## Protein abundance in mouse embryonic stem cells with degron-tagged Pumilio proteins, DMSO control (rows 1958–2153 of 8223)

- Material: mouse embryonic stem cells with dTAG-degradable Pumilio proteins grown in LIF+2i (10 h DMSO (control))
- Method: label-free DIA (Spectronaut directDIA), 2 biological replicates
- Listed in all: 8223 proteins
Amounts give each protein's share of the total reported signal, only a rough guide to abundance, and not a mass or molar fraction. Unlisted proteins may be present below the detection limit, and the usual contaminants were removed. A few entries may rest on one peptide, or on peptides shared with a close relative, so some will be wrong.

- Pbrm1, Protein polybromo-1 [Q8BSQ9]: 89 ppm
- Cyb5a, Cytochrome b5 [P56395]: 88 ppm
- Gnl3l, Guanine nucleotide-binding protein-like 3-like protein [Q6PGG6]: 88 ppm
- Nop53, Ribosome biogenesis protein NOP53 [Q8BK35]: 88 ppm
- Cstf1, Cleavage stimulation factor subunit 1 [Q99LC2]: 88 ppm
- Rnf181, E3 ubiquitin-protein ligase RNF181 [Q9CY62]: 88 ppm
- Cd2ap, CD2-associated protein [Q9JLQ0]: 88 ppm
- Scaf8, SR-related and CTD-associated factor 8 [Q6DID3]: 88 ppm
- Ap1m1, AP-1 complex subunit mu-1 [P35585]: 88 ppm
- Timeless, Protein timeless homolog [Q9R1X4]: 88 ppm
- Endog, Endonuclease G, mitochondrial [O08600]: 88 ppm
- Csnk1a1, Casein kinase I isoform alpha [Q8BK63]: 88 ppm
- Sec11a, Signal peptidase complex catalytic subunit SEC11A [Q9R0P6]: 88 ppm
- Rprd1b, Regulation of nuclear pre-mRNA domain-containing protein 1B [Q9CSU0]: 88 ppm
- Hs1bp3, HCLS1-binding protein 3 [Q3TC93]: 88 ppm
- Fis1, Mitochondrial fission 1 protein [Q9CQ92]: 88 ppm
- Myc, Myc proto-oncogene protein [P01108]: 88 ppm
- Ndufc2, NADH dehydrogenase [ubiquinone] 1 subunit C2 [Q9CQ54]: 88 ppm
- Znf638, Zinc finger protein 638 [Q61464]: 87 ppm
- Aaas, Aladin [P58742]: 87 ppm
- Thoc5, THO complex subunit 5 homolog [Q8BKT7]: 87 ppm
- Ago2, Protein argonaute-2 [Q8CJG0]: 87 ppm
- Gipc1, PDZ domain-containing protein GIPC1 [Q9Z0G0]: 87 ppm
- Top3b, DNA topoisomerase 3-beta-1 [Q9Z321]: 87 ppm
- Rhot1, Mitochondrial Rho GTPase 1 [Q8BG51]: 87 ppm
- Slc1a5, Neutral amino acid transporter B(0) [P51912]: 87 ppm
- Trip13, Pachytene checkpoint protein 2 homolog [Q3UA06]: 87 ppm
- Acot8, Acyl-coenzyme A thioesterase 8 [P58137]: 87 ppm
- Polr2l, DNA-directed RNA polymerases I, II, and III subunit RPABC5 [P62876]: 87 ppm
- Steap3, Metalloreductase STEAP3 [Q8CI59]: 87 ppm
- Psrc1, Proline/serine-rich coiled-coil protein 1 [Q9D0P7]: 87 ppm
- Tyms, Thymidylate synthase [P07607]: 87 ppm
- Tmem214, Transmembrane protein 214 [Q8BM55]: 87 ppm
- Rrp15, RRP15-like protein [Q9CYX7]: 87 ppm
- Ccnb1, G2/mitotic-specific cyclin-B1 [P24860]: 87 ppm
- Tasor, Protein TASOR [Q69ZR9]: 87 ppm
- Dcaf13, DDB1- and CUL4-associated factor 13 [Q6PAC3]: 87 ppm
- Ttn, Titin [A2ASS6]: 87 ppm
- Tubal3, Tubulin alpha chain-like 3 [Q3UX10]: 87 ppm
- Phf23, PHD finger protein 23 [Q8BSN5]: 87 ppm
- Pura, Transcriptional activator protein Pur-alpha [P42669]: 86 ppm
- Stau1, Double-stranded RNA-binding protein Staufen homolog 1 [Q9Z108]: 86 ppm
- Golm1, Golgi membrane protein 1 [Q91XA2]: 86 ppm
- Cdkn2aip, CDKN2A-interacting protein [Q8BI72]: 86 ppm
- Ndufa7, NADH dehydrogenase [ubiquinone] 1 alpha subcomplex subunit 7 [Q9Z1P6]: 86 ppm
- Srpra, Signal recognition particle receptor subunit alpha [Q9DBG7]: 86 ppm
- Hmgn2, Non-histone chromosomal protein HMG-17 [P09602]: 86 ppm
- Dynlt1, Dynein light chain Tctex-type 1 [P51807]: 86 ppm
- Cmc1, COX assembly mitochondrial protein homolog [Q9CPZ8]: 86 ppm
- Wtap, Pre-mRNA-splicing regulator WTAP [Q9ER69]: 86 ppm
- Mad1l1, Mitotic spindle assembly checkpoint protein MAD1 [Q9WTX8]: 86 ppm
- Pttg1ip, Pituitary tumor-transforming gene 1 protein-interacting protein [Q8R143]: 86 ppm
- Otub1, Ubiquitin thioesterase OTUB1 [Q7TQI3]: 86 ppm
- M6pr, Cation-dependent mannose-6-phosphate receptor [P24668]: 86 ppm
- Vti1b, Vesicle transport through interaction with t-SNAREs homolog 1B [O88384]: 86 ppm
- Phf2, Lysine-specific demethylase PHF2 [Q9WTU0]: 85 ppm
- Ndufs7, NADH dehydrogenase [ubiquinone] iron-sulfur protein 7, mitochondrial [Q9DC70]: 85 ppm
- Trmt1, tRNA (guanine(26)-N(2))-dimethyltransferase [Q3TX08]: 85 ppm
- Nudcd3, NudC domain-containing protein 3 [Q8R1N4]: 85 ppm
- Mavs, Mitochondrial antiviral-signaling protein [Q8VCF0]: 85 ppm
- Epha2, Ephrin type-A receptor 2 [Q03145]: 85 ppm
- Gtf2e2, General transcription factor IIE subunit 2 [Q9D902]: 85 ppm
- Denr, Density-regulated protein [Q9CQJ6]: 85 ppm
- Rab5c, Ras-related protein Rab-5C [P35278]: 85 ppm
- Gnaq, Guanine nucleotide-binding protein G(q) subunit alpha [P21279]: 85 ppm
- Ddx10, Probable ATP-dependent RNA helicase DDX10 [Q80Y44]: 85 ppm
- Srprb, Signal recognition particle receptor subunit beta [P47758]: 85 ppm
- Adi1, Acireductone dioxygenase [Q99JT9]: 85 ppm
- Arvcf, Splicing regulator ARVCF [P98203]: 85 ppm
- Dnajc17, DnaJ homolog subfamily C member 17 [Q91WT4]: 85 ppm
- Cobl, Protein cordon-bleu [Q5NBX1]: 85 ppm
- Kank2, KN motif and ankyrin repeat domain-containing protein 2 [Q8BX02]: 85 ppm
- Nanog, Homeobox protein NANOG [Q80Z64]: 85 ppm
- Pcmt1, Protein-L-isoaspartate(D-aspartate) O-methyltransferase [P23506]: 85 ppm
- Clns1a, Methylosome subunit pICln [Q61189]: 85 ppm
- Hdac2, Histone deacetylase 2 [P70288]: 85 ppm
- Nop10, H/ACA ribonucleoprotein complex subunit 3 [Q9CQS2]: 84 ppm
- Nfyc, Nuclear transcription factor Y subunit gamma [P70353]: 84 ppm
- Ckap2, Cytoskeleton-associated protein 2 [Q3V1H1]: 84 ppm
- Ube3a, Ubiquitin-protein ligase E3A [O08759]: 84 ppm
- Rps6ka3, Ribosomal protein S6 kinase alpha-3 [P18654]: 84 ppm
- Mrpl3, Large ribosomal subunit protein uL3m [Q99N95]: 84 ppm
- Letm1, Mitochondrial proton/calcium exchanger protein [Q9Z2I0]: 84 ppm
- Utp3, Something about silencing protein 10 [Q9JI13]: 84 ppm
- Arpp19, cAMP-regulated phosphoprotein 19 [P56212]: 84 ppm
- Sgpl1, Sphingosine-1-phosphate lyase 1 [Q8R0X7]: 84 ppm
- Aco1, Cytoplasmic aconitate hydratase [P28271]: 84 ppm
- Ppp1r21, Protein phosphatase 1 regulatory subunit 21 [Q3TDD9]: 84 ppm
- Ugp2, UTP--glucose-1-phosphate uridylyltransferase [Q91ZJ5]: 84 ppm
- Ndufa5, NADH dehydrogenase [ubiquinone] 1 alpha subcomplex subunit 5 [Q9CPP6]: 84 ppm
- Ddi2, Protein DDI1 homolog 2 [A2ADY9]: 84 ppm
- Polr2h, DNA-directed RNA polymerases I, II, and III subunit RPABC3 [Q923G2]: 84 ppm
- Zc3hc1, Zinc finger C3HC-type protein 1 [Q80YV2]: 84 ppm
- Wasf2, Actin-binding protein WASF2 [Q8BH43]: 84 ppm
- Saal1, Protein SAAL1 [Q9D2C2]: 84 ppm
- Nudt5, ADP-sugar pyrophosphatase [Q9JKX6]: 83 ppm
- Ajuba, LIM domain-containing protein ajuba [Q91XC0]: 83 ppm
- Morf4l2, Mortality factor 4-like protein 2 [Q9R0Q4]: 83 ppm
- Ulk1, Serine/threonine-protein kinase ULK1 [O70405]: 83 ppm
- Dnaaf10, Dynein axonemal assembly factor 10 [Q8BGF3]: 83 ppm
- Epb41l1, Band 4.1-like protein 1 [Q9Z2H5]: 83 ppm
- Ncbp1, Nuclear cap-binding protein subunit 1 [Q3UYV9]: 83 ppm
- Znf622, Cytoplasmic 60S subunit biogenesis factor ZNF622 [Q91VY9]: 83 ppm
- Plod3, Multifunctional procollagen lysine hydroxylase and glycosyltransferase LH3 [Q9R0E1]: 83 ppm
- Trim25, E3 ubiquitin/ISG15 ligase TRIM25 [Q61510]: 83 ppm
- Mrpl18, Large ribosomal subunit protein uL18m [Q9CQL5]: 83 ppm
- Fcf1, rRNA-processing protein FCF1 homolog [Q9CTH6]: 83 ppm
- Prrc2b, Protein PRRC2B [Q7TPM1]: 83 ppm
- Ppwd1, Peptidylprolyl isomerase domain and WD repeat-containing protein 1 [Q8CEC6]: 83 ppm
- Aspscr1, Tether containing UBX domain for GLUT4 [Q8VBT9]: 83 ppm
- Chp1, Calcineurin B homologous protein 1 [P61022]: 83 ppm
- Pals2, Protein PALS2 [Q9JLB0]: 83 ppm
- Marchf5, E3 ubiquitin-protein ligase MARCHF5 [Q3KNM2]: 83 ppm
- Mrpl14, Large ribosomal subunit protein uL14m [Q9D1I6]: 83 ppm
- Nemf, Ribosome quality control complex subunit NEMF [Q8CCP0]: 83 ppm
- Pir, Pirin [Q9D711]: 83 ppm
- Pcid2, PCI domain-containing protein 2 [Q8BFV2]: 83 ppm
- Irf2bpl, Probable E3 ubiquitin-protein ligase IRF2BPL [Q8K3X4]: 83 ppm
- Fam3c, Protein FAM3C [Q91VU0]: 83 ppm
- Pex5, Peroxisomal targeting signal 1 receptor [O09012]: 83 ppm
- Asf1b, Histone chaperone ASF1B [Q9DAP7]: 83 ppm
- Mrpl37, Large ribosomal subunit protein mL37 [Q921S7]: 82 ppm
- Ier3ip1, Immediate early response 3-interacting protein 1 [Q9CR20]: 82 ppm
- Scoc, Short coiled-coil protein [Q78YZ6]: 82 ppm
- Mrpl50, Large ribosomal subunit protein mL50 [Q8VDT9]: 82 ppm
- Phaf1, Phagosome assembly factor 1 [Q922R1]: 82 ppm
- Selenof, Selenoprotein F [Q9ERR7]: 82 ppm
- Dlgap5, Disks large-associated protein 5 [Q8K4R9]: 82 ppm
- Ovca2, Esterase OVCA2 [Q9D7E3]: 82 ppm
- Cab39, Calcium-binding protein 39 [Q06138]: 82 ppm
- Tsen34, tRNA-splicing endonuclease subunit Sen34 [Q8BMZ5]: 82 ppm
- Gm2a, Ganglioside GM2 activator [Q60648]: 82 ppm
- Cops5, COP9 signalosome complex subunit 5 [O35864]: 82 ppm
- Yap1, Transcriptional coactivator YAP1 [P46938]: 82 ppm
- Tex14, Inactive serine/threonine-protein kinase TEX14 [Q7M6U3]: 82 ppm
- Dera, Deoxyribose-phosphate aldolase [Q91YP3]: 82 ppm
- Ythdf3, YTH domain-containing family protein 3 [Q8BYK6]: 82 ppm
- Ebp, 3-beta-hydroxysteroid-Delta(8),Delta(7)-isomerase [P70245]: 82 ppm
- Acsl1, Long-chain-fatty-acid--CoA ligase 1 [P41216]: 82 ppm
- Vps4b, Vacuolar protein sorting-associated protein 4B [P46467]: 81 ppm
- Vps28, Vacuolar protein sorting-associated protein 28 homolog [Q9D1C8]: 81 ppm
- Nubp1, Cytosolic Fe-S cluster assembly factor NUBP1 [Q9R060]: 81 ppm
- Pola1, DNA polymerase alpha catalytic subunit [P33609]: 81 ppm
- Chmp5, Charged multivesicular body protein 5 [Q9D7S9]: 81 ppm
- Myo1c, Unconventional myosin-Ic [Q9WTI7]: 81 ppm
- Pdcd4, Programmed cell death protein 4 [Q61823]: 81 ppm
- Fiz1, Flt3-interacting zinc finger protein 1 [Q9WTJ4]: 81 ppm
- Hgs, Hepatocyte growth factor-regulated tyrosine kinase substrate [Q99LI8]: 81 ppm
- Rnf213, E3 ubiquitin-protein ligase RNF213 [E9Q555]: 81 ppm
- Lamtor1, Ragulator complex protein LAMTOR1 [Q9CQ22]: 81 ppm
- Cops3, COP9 signalosome complex subunit 3 [O88543]: 81 ppm
- Eif2b2, Translation initiation factor eIF2B subunit beta [Q99LD9]: 81 ppm
- Phyh, Phytanoyl-CoA dioxygenase, peroxisomal [O35386]: 81 ppm
- Ttc4, Tetratricopeptide repeat protein 4 [Q8R3H9]: 81 ppm
- Uba6, Ubiquitin-like modifier-activating enzyme 6 [Q8C7R4]: 81 ppm
- Tubg2, Tubulin gamma-2 chain [Q8VCK3]: 81 ppm
- Thoc6, THO complex subunit 6 homolog [Q5U4D9]: 81 ppm
- Haus5, HAUS augmin-like complex subunit 5 [Q9D786]: 81 ppm
- Isoc2a, Isochorismatase domain-containing protein 2A [P85094]: 81 ppm
- Ints11, Integrator complex subunit 11 [Q9CWS4]: 80 ppm
- Ccdc43, Coiled-coil domain-containing protein 43 [Q9CR29]: 80 ppm
- Ubl4a, Ubiquitin-like protein 4A [P21126]: 80 ppm
- Sephs1, Selenide, water dikinase 1 [Q8BH69]: 80 ppm
- Exosc3, Exosome complex component RRP40 [Q7TQK4]: 80 ppm
- Acot7, Cytosolic acyl coenzyme A thioester hydrolase [Q91V12]: 80 ppm
- Cdc123, Translation initiation factor eIF2 assembly protein [Q8CII2]: 80 ppm
- Mrpl17, Large ribosomal subunit protein bL17m [Q9D8P4]: 80 ppm
- Sri, Sorcin [Q6P069]: 80 ppm
- Ddx51, ATP-dependent RNA helicase DDX51 [Q6P9R1]: 80 ppm
- Lsm14a, Protein LSM14 homolog A [Q8K2F8]: 80 ppm
- Lamtor2, Ragulator complex protein LAMTOR2 [Q9JHS3]: 80 ppm
- Ltv1, Protein LTV1 homolog [Q6NSQ7]: 80 ppm
- Mydgf, Myeloid-derived growth factor [Q9CPT4]: 80 ppm
- Bzw2, eIF5-mimic protein 1 [Q91VK1]: 80 ppm
- Rnf17, RING finger protein 17 [Q99MV7]: 80 ppm
- Sars2, Serine--tRNA ligase, mitochondrial [Q9JJL8]: 79 ppm
- Rsu1, Ras suppressor protein 1 [Q01730]: 79 ppm
- Lipe, Hormone-sensitive lipase [P54310]: 79 ppm
- Sun1, SUN domain-containing protein 1 [Q9D666]: 79 ppm
- Manf, Mesencephalic astrocyte-derived neurotrophic factor [Q9CXI5]: 79 ppm
- Chd8, Chromodomain-helicase-DNA-binding protein 8 [Q09XV5]: 79 ppm
- Smndc1, Survival of motor neuron-related-splicing factor 30 [Q8BGT7]: 79 ppm
- Tor1aip2, Torsin-1A-interacting protein 2 [Q8BYU6]: 79 ppm
- Rpf1, Ribosome production factor 1 [Q7TND5]: 79 ppm
- Hmox1, Heme oxygenase 1 [P14901]: 79 ppm
- Glrx, Glutaredoxin-1 [Q9QUH0]: 79 ppm
- Itch, E3 ubiquitin-protein ligase Itchy [Q8C863]: 79 ppm
- Sympk, Symplekin [Q80X82]: 79 ppm
- Man2b1, Lysosomal alpha-mannosidase [O09159]: 79 ppm
- Gapvd1, GTPase-activating protein and VPS9 domain-containing protein 1 [Q6PAR5]: 79 ppm
- Ccar2, Cell cycle and apoptosis regulator protein 2 [Q8VDP4]: 79 ppm
- Polr2g, DNA-directed RNA polymerase II subunit RPB7 [P62488]: 78 ppm
- Gmfb, Glia maturation factor beta [Q9CQI3]: 78 ppm
- Orc5, Origin recognition complex subunit 5 [Q9WUV0]: 78 ppm
- Rbbp5, Retinoblastoma-binding protein 5 [Q8BX09]: 78 ppm
- Gca, Grancalcin [Q8VC88]: 78 ppm